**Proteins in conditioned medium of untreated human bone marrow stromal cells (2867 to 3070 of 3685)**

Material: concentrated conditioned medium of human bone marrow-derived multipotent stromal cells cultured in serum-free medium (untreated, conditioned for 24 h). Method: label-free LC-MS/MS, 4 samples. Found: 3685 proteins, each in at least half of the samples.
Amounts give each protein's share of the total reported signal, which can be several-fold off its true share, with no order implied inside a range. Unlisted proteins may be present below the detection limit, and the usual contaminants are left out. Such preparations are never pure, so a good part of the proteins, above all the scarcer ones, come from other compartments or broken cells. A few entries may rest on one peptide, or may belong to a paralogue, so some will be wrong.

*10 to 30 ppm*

| gene name | description | annotated in |
| --- | --- | --- |
| ABAT | 4-aminobutyrate aminotransferase, mitochondrial | mitochondrion |
| ABR | Active breakpoint cluster region-related protein | cell projection and dendritic spine |
| ACADM | Medium-chain specific acyl-CoA dehydrogenase, mitochondrial | mitochondrion |
| ACAN | Aggrecan core protein | secreted and extracellular space |
| ACOT13 | Acyl-coenzyme A thioesterase 13 | cytoplasm and cytosol |
| ADM | Pro-adrenomedullin | secreted |
| ADO | 2-aminoethanethiol dioxygenase |  |
| AGT | Angiotensinogen | secreted |
| AKT2 | RAC-beta serine/threonine-protein kinase | cytoplasm and nucleus |
| ALDH1L2 | Mitochondrial 10-formyltetrahydrofolate dehydrogenase | mitochondrion |
| ANGPT2 | Angiopoietin-2 | secreted |
| ARHGAP35 | Rho GTPase-activating protein 35 | cytoplasm and cytoskeleton |
| ARMC10 | Armadillo repeat-containing protein 10 | endoplasmic reticulum and mitochondrion |
| ARMC9 | LisH domain-containing protein ARMC9 | cytoplasm and cytoskeleton |
| ARMCX3 | Armadillo repeat-containing X-linked protein 3 | mitochondrion and cytoplasm |
| ASCC3 | Activating signal cointegrator 1 complex subunit 3 | nucleus and cytoplasm |
| ATP5MF | ATP synthase F(0) complex subunit f, mitochondrial | mitochondrion |
| ATP5MG | ATP synthase F(0) complex subunit g, mitochondrial | mitochondrion |
| B4GALT5 | Beta-1,4-galactosyltransferase 5 | Golgi |
| BAG5 | BAG family molecular chaperone regulator 5 |  |
| BCAR1 | Breast cancer anti-estrogen resistance protein 1 | cell junction and focal adhesion |
| BNIP2/ATCAY | BCL2/adenovirus E1B 19 kDa protein-interacting protein 2 | cytoplasm and perinuclear region |
| C9orf78 | Splicing factor C9orf78 | nucleus and chromosome |
| CA13 | Carbonic anhydrase 13 |  |
| CALHM5 | Calcium homeostasis modulator protein 5 | membrane |
| CASP7 | Caspase-7 | cytoplasm and cytosol |
| CBL | E3 ubiquitin-protein ligase CBL | cytoplasm and cell membrane |
| CCNY | Cyclin-Y | cell membrane and nucleus |
| CD2BP2 | CD2 antigen cytoplasmic tail-binding protein 2 | cytoplasm and nucleus |
| CD99 | CD99 antigen | membrane |
| CDC42BPB | Serine/threonine-protein kinase MRCK beta | cytoplasm and cell membrane |
| CDC5L | Cell division cycle 5-like protein | nucleus and cytoplasm |
| CDH24 | Cadherin-24 | cell membrane |
| CDH4 | Cadherin-4 | cell membrane |
| CFDP1 | Craniofacial development protein 1 | chromosome and centromere |
| CIAO2A | Cytosolic iron-sulfur assembly component 2A | cytoplasm |
| CMAS | N-acylneuraminate cytidylyltransferase | nucleus |
| CNTN3 | Contactin-3 | cell membrane |
| COMMD4 | COMM domain-containing protein 4 | cytoplasm and nucleus |
| COMMD7 | COMM domain-containing protein 7 | cytoplasmic vesicle |
| COMMD9 | COMM domain-containing protein 9 | nucleus and cytoplasmic vesicle |
| COPRS | Coordinator of PRMT5 and differentiation stimulator | nucleus |
| CRAT | Carnitine O-acetyltransferase | endoplasmic reticulum and peroxisome |
| CSNK2A2 | Casein kinase II subunit alpha' | nucleus and cytoplasm |
| CUL5 | Cullin-5 | nucleus |
| DCUN1D3 | DCN1-like protein 3 | cell membrane and cytoplasm |
| DDI2 | Protein DDI1 homolog 2 | cytoplasm and cytosol |
| DDR2 | Discoidin domain-containing receptor 2 | cell membrane |
| DDX19B/DDX19A | ATP-dependent RNA helicase DDX19B | cytoplasm and nucleus |
| DOK1 | Docking protein 1 | cytoplasm and nucleus |
| DPH3 | Diphthamide biosynthesis protein 3 | cytoplasm and nucleus |
| DTD2 | D-aminoacyl-tRNA deacylase 2 | cytoplasm |
| DYNLL2 | Dynein light chain 2, cytoplasmic | cytoplasm and cytoskeleton |
| EML5 | Echinoderm microtubule-associated protein-like 5 | cytoplasm and cytoskeleton |
| ENOSF1 | Mitochondrial enolase superfamily member 1 | mitochondrion |
| EXOC7 | Exocyst complex component 7 | cytoplasm and cytosol |
| FAM3A | Protein FAM3A | secreted |
| FBL | rRNA 2'-O-methyltransferase fibrillarin | nucleus and nucleolus |
| FBLN2 | Fibulin-2 | secreted and extracellular space |
| FBLN7 | Fibulin-7 | secreted and extracellular space |
| FDX1 | Adrenodoxin, mitochondrial | mitochondrion |
| FGF2 | Fibroblast growth factor 2 | secreted and nucleus |
| FKBP15 | FK506-binding protein 15 | cytoplasm and cell projection |
| FKRP | Ribitol 5-phosphate transferase FKRP | Golgi and secreted |
| FOCAD | Focadhesin | cell junction and focal adhesion |
| FRMD8P1/FRMD8 | Putative FERM domain-containing protein FRMD8P1 |  |
| FTO | Alpha-ketoglutarate-dependent dioxygenase FTO | nucleus and cytoplasm |
| FXR2 | RNA-binding protein FXR2 | cytoplasm and cytoplasmic ribonucleoprotein granule |
| FYCO1 | FYVE and coiled-coil domain-containing protein 1 | cytoplasmic vesicle and autophagosome |
| GDF6 | Growth/differentiation factor 6 | secreted |
| GGA1 | ADP-ribosylation factor-binding protein GGA1 | Golgi and endosome membrane |
| GLT8D1 | Glycosyltransferase 8 domain-containing protein 1 | membrane |
| GLTP | Glycolipid transfer protein | cytoplasm |
| GNE | Bifunctional UDP-N-acetylglucosamine 2-epimerase/N-acetylmannosamine kinase | cytoplasm and cytosol |
| GOLGA4 | Golgin subfamily A member 4 | cytoplasm and Golgi |
| GOLGB1 | Golgin subfamily B member 1 | Golgi |
| GPC4 | Glypican-4 | cell membrane and secreted |
| GXYLT1 | Glucoside xylosyltransferase 1 | membrane |
| H2AC21/H2AX/H2AC1 | Histone H2A type 2-B | nucleus and chromosome |
| HHIPL1 | HHIP-like protein 1 | secreted |
| HLA-DRB1 | HLA class II histocompatibility antigen, DRB1 beta chain | cell membrane and endoplasmic reticulum |
| HSPB7 | Heat shock protein beta-7 | cytoplasm and nucleus |
| ICOSLG | ICOS ligand | cell membrane |
| IL11 | Interleukin-11 | secreted |
| IMPACT | Protein IMPACT | cytoplasm |
| IPO8 | Importin-8 | cytoplasm and nucleus |
| IRS1 | Insulin receptor substrate 1 | cytoplasm and nucleus |
| ITGA4 | Integrin alpha-4 | membrane |
| KANK2 | KN motif and ankyrin repeat domain-containing protein 2 | cytoplasm and mitochondrion |
| KIAA1217 | Sickle tail protein homolog | cytoplasm and cytoskeleton |
| KIF2A | Kinesin-like protein KIF2A | cytoplasm and cytoskeleton |
| KPNA2 | Importin subunit alpha-1 | cytoplasm and nucleus |
| LACC1 | Purine nucleoside phosphorylase LACC1 | cytoplasm and nucleus |
| LLGL1 | Lethal(2) giant larvae protein homolog 1 | early endosome membrane and Golgi |
| LRRC40 | Leucine-rich repeat-containing protein 40 |  |
| MAPRE2 | Microtubule-associated protein RP/EB family member 2 | cytoplasm and cytoskeleton |
| MB21D2 | Nucleotidyltransferase MB21D2 |  |
| MDP1 | Magnesium-dependent phosphatase 1 |  |
| METTL4 | N(6)-adenine-specific methyltransferase METTL4 | nucleus and cytoplasm |
| MIX23 | Protein MIX23 |  |
| MMP16 | Matrix metalloproteinase-16 | cell membrane and secreted |
| MMS19 | MMS19 nucleotide excision repair protein homolog | nucleus and cytoplasm |
| MST1/MST1L | Hepatocyte growth factor-like protein | secreted |
| MT1H/MT1HL1 | Metallothionein-1H |  |
| MTMR6 | Phosphatidylinositol-3,5-bisphosphate 3-phosphatase MTMR6 | cytoplasm and endoplasmic reticulum |
| MXRA5 | Matrix-remodeling-associated protein 5 | secreted |
| NAP1L5 | Nucleosome assembly protein 1-like 5 | nucleus |
| NAV1 | Neuron navigator 1 | cytoplasm and cytoskeleton |
| NCBP1 | Nuclear cap-binding protein subunit 1 | nucleus and cytoplasm |
| NF2 | Merlin | cell projection and filopodium membrane |
| NOL3 | Nucleolar protein 3 | nucleus and nucleolus |
| NOP56 | Nucleolar protein 56 | nucleus and nucleolus |
| NUDT19 | Acyl-coenzyme A diphosphatase NUDT19 | peroxisome |
| NUDT4B/NUDT4 | Diphosphoinositol polyphosphate phosphohydrolase NUDT4B | cytoplasm |
| NUP214 | Nuclear pore complex protein Nup214 | nucleus and nuclear pore complex |
| NUP62 | Nuclear pore glycoprotein p62 | nucleus and nuclear pore complex |
| NUP98 | Nuclear pore complex protein Nup98-Nup96 | nucleus and nuclear pore complex |
| OPA1 | Dynamin-like GTPase OPA1, mitochondrial | mitochondrion |
| ORM1/ORM2 | Alpha-1-acid glycoprotein 1 | secreted |
| PAF1 | RNA polymerase II-associated factor 1 homolog | nucleus |
| PALS2 | Protein PALS2 | membrane |
| PAPOLA | Poly(A) polymerase alpha | cytoplasm and nucleus |
| PCDHGB5 | Protocadherin gamma-B5 | cell membrane |
| PELO | Protein pelota homolog | cytoplasm |
| PHB1 | Prohibitin 1 | mitochondrion and nucleus |
| PHGDH | D-3-phosphoglycerate dehydrogenase |  |
| PIP4K2B/PIP4K2A | Phosphatidylinositol 5-phosphate 4-kinase type-2 beta | endoplasmic reticulum and cell membrane |
| PLA1A | Phospholipase A1 member A | secreted |
| POLR2G | DNA-directed RNA polymerase II subunit RPB7 | nucleus |
| PON2 | Serum paraoxonase/arylesterase 2 | membrane |
| PPAT | Amidophosphoribosyltransferase |  |
| PPP1R12C | Protein phosphatase 1 regulatory subunit 12C | cytoplasm and cytoskeleton |
| PPP1R21 | Protein phosphatase 1 regulatory subunit 21 | early endosome |
| PPP1R8 | Nuclear inhibitor of protein phosphatase 1 | nucleus and cytoplasm |
| PRKAG1 | 5'-AMP-activated protein kinase subunit gamma-1 |  |
| PRKCA | Protein kinase C alpha type | cytoplasm and cell membrane |
| PRPSAP2 | Phosphoribosyl pyrophosphate synthase-associated protein 2 |  |
| PRRC2A | Protein PRRC2A | cytoplasm and nucleus |
| PSIP1 | PC4 and SFRS1-interacting protein | nucleus |
| PTPN12 | Tyrosine-protein phosphatase non-receptor type 12 | cytoplasm and cell junction |
| PYCR3 | Pyrroline-5-carboxylate reductase 3 | cytoplasm |
| RALY | RNA-binding protein Raly | nucleus |
| RANBP9 | Ran-binding protein 9 | cytoplasm and nucleus |
| REPS1 | RalBP1-associated Eps domain-containing protein 1 | membrane and clathrin-coated pit |
| RER1 | Protein RER1 | Golgi |
| RNMT | mRNA cap guanine-N(7) methyltransferase | nucleus |
| SACM1L | Phosphatidylinositol-3-phosphatase SAC1 | endoplasmic reticulum and Golgi |
| SCG3 | Secretogranin-3 | cytoplasmic vesicle and secretory vesicle |
| SCRIB | Protein scribble homolog | cell membrane and cell junction |
| SDC2 | Syndecan-2 | membrane |
| SEC61B | Protein transport protein Sec61 subunit beta | endoplasmic reticulum |
| SEMA3A | Semaphorin-3A | secreted |
| SERINC1 | Serine incorporator 1 | endoplasmic reticulum |
| SF3A2 | Splicing factor 3A subunit 2 | nucleus |
| SH3BP5L | SH3 domain-binding protein 5-like |  |
| SLC1A1 | Excitatory amino acid transporter 3 | cell membrane and apical cell membrane |
| SLC30A7 | Zinc transporter 7 | Golgi and cytoplasmic vesicle |
| SLC38A2 | Sodium-coupled neutral amino acid symporter 2 | cell membrane |
| SLC38A7 | Sodium-coupled neutral amino acid transporter 7 | lysosome and cell projection |
| SLC39A6 | Zinc transporter ZIP6 | cell membrane and cell projection |
| SMARCA4/SMARCA2 | SWI/SNF-related matrix-associated actin-dependent regulator of chromatin subfamily A member 4 | nucleus |
| SMARCA5/SMARCA1 | SWI/SNF-related matrix-associated actin-dependent regulator of chromatin subfamily A member 5 | nucleus and chromosome |
| SMC1A | Structural maintenance of chromosomes protein 1A | nucleus and chromosome |
| SP100 | Nuclear autoantigen Sp-100 | nucleus and pml body |
| SPESP1 | Sperm equatorial segment protein 1 | cytoplasmic vesicle and secretory vesicle |
| SRGAP1/SRGAP2 | SLIT-ROBO Rho GTPase-activating protein 1 |  |
| SRP19 | Signal recognition particle 19 kDa protein | cytoplasm and nucleus |
| SRPK1 | SRSF protein kinase 1 | cytoplasm and nucleus |
| SRSF5 | Serine/arginine-rich splicing factor 5 | nucleus |
| STT3A | Dolichyl-diphosphooligosaccharide--protein glycosyltransferase subunit STT3A | endoplasmic reticulum |
| STX1A | Syntaxin-1A | cytoplasmic vesicle and secretory vesicle |
| STX4 | Syntaxin-4 | cell membrane and cell projection |
| SUCLG1 | Succinate--CoA ligase [ADP/GDP-forming] subunit alpha, mitochondrial | mitochondrion |
| SZRD1 | SUZ RNA-binding domain-containing |  |
| TAPBP | Tapasin | endoplasmic reticulum |
| TBCC | Tubulin-specific chaperone C | cytoplasm |
| TGFB1I1 | Transforming growth factor beta-1-induced transcript 1 protein | cell junction and focal adhesion |
| THSD4 | Thrombospondin type-1 domain-containing protein 4 | secreted and extracellular space |
| TLE2/TLE1/TLE4/… | Transducin-like enhancer protein 2 | nucleus |
| TM9SF3 | Transmembrane 9 superfamily member 3 | membrane |
| TMED2 | Transmembrane emp24 domain-containing protein 2 | cytoplasmic vesicle membrane and cytoplasmic vesicle |
| TMEM130 | Transmembrane protein 130 | Golgi |
| TMX1 | Thioredoxin-related transmembrane protein 1 | endoplasmic reticulum and mitochondrion |
| TNFRSF11B | Tumor necrosis factor receptor superfamily member 11B | secreted |
| TNFRSF1A | Tumor necrosis factor receptor superfamily member 1A | cell membrane and Golgi |
| TNFRSF21 | Tumor necrosis factor receptor superfamily member 21 | cell membrane |
| TPK1 | Thiamine pyrophosphokinase 1 |  |
| TPRKB | EKC/KEOPS complex subunit TPRKB | cytoplasm and cytosol |
| TRAM1 | Translocating chain-associated membrane protein 1 | endoplasmic reticulum |
| TSPO | Translocator protein | mitochondrion |
| TSSC4 | U5 small nuclear ribonucleoprotein TSSC4 | nucleus and cytoplasm |
| TTC9C | Tetratricopeptide repeat protein 9C |  |
| TYMP | Thymidine phosphorylase |  |
| UBA5 | Ubiquitin-like modifier-activating enzyme 5 | cytoplasm and nucleus |
| UBA7 | Ubiquitin-like modifier-activating enzyme 7 | cytoplasm and nucleus |
| UBASH3B | Ubiquitin-associated and SH3 domain-containing protein B | cytoplasm and nucleus |
| UBE2J1 | Ubiquitin-conjugating enzyme E2 J1 | endoplasmic reticulum |
| UEVLD | Ubiquitin-conjugating enzyme E2 variant 3 |  |
| UQCRC1 | Cytochrome b-c1 complex subunit 1, mitochondrial | mitochondrion |
| VIT | Vitrin | secreted and extracellular space |
| VPS16 | Vacuolar protein sorting-associated protein 16 homolog | late endosome membrane and lysosome |
| YIF1A | Protein YIF1A | endoplasmic reticulum and Golgi |
| ZC3HAV1 | Zinc finger CCCH-type antiviral protein 1 | cytoplasm and nucleus |
| ZDHHC5 | Palmitoyltransferase ZDHHC5 | cell membrane and synapse |